Vacuolar proton pump subunit B (LOC100282598), Zea mays

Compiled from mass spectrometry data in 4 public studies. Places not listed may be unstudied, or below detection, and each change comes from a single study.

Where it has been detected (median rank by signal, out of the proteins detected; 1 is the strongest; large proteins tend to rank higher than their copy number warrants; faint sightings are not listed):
leaf [rank 480 of 1500 (3 studies, 170 to 510)]
callus [rank 570 of 1400 (1 study)]
embryo [rank 640 of 1700 (1 study)]

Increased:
PEG osmotic stress vs control in tolerant line — leaves of popcorn maize seedlings of the osmotic-tolerant inbred line 1824-2 — quantified only in Tolerant PEG (n=3)
PEG osmotic stress vs control in sensitive line — roots of popcorn maize seedlings of the osmotic-sensitive inbred line 1877-3 — quantified only in Sensitive PEG (n=3)

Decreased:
mature embryo vs immature embryo — mature zygotic embryos of maize Tuxpeño VS-535 vs immature zygotic embryos of maize Tuxpeño VS-535 — 1.6x (n=3)